# AGO4B Protein argonaute 4B, Oryza sativa

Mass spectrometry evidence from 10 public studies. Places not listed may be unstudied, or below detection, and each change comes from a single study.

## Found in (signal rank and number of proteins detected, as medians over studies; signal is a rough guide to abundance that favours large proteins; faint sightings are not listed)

  shoot (Oryza sativa with Rhizoctonia solani)  no. 830 of 4300 (1 study)
  shoot  no. 840 of 4300 (1 study)
  leaf  no. 1100 of 6800 (6 studies, 740 to 3300)
  seedling  no. 1000 of 4200 (1 study)
  leaf (Oryza sativa with Magnaporthe oryzae)  no. 800 of 2300 (1 study)
  anther  no. 820 of 1600 (1 study)
  cultured cells  no. 1100 of 1900 (1 study)
  seed  no. 2300 of 6000 (1 study)

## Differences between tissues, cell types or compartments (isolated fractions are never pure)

  seed vs leaf, in Oryza sativa: 2-fold lower (n=3)